**CTHT_0058780 (nitric oxide dioxygenase), Chaetomium thermophilum**

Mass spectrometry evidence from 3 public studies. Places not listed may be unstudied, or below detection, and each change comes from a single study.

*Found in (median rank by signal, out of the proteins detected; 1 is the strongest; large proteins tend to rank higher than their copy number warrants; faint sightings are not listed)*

cultured cells  no. 850 of 5000 (1 study)
mycelium  no. 1100 of 3700 (1 study)

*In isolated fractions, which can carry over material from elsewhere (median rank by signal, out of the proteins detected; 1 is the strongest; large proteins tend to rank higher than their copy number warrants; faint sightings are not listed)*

cultured cells, high-molecular-weight SEC fractions  no. 790 of 3000 (1 study)